MYO1C – Myosin IC, Oryctolagus cuniculus

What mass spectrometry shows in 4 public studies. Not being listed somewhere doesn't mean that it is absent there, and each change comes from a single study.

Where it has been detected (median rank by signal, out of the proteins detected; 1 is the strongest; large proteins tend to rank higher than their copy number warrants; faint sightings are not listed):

  heart left ventricle [rank 330 of 4300 (1 study)]
  liver [rank 440 of 800 (2 studies, 430 to 460)]
  liver (Oryctolagus cuniculus with Rabbit haemorrhagic disease virus) [rank 640 of 1200 (1 study)]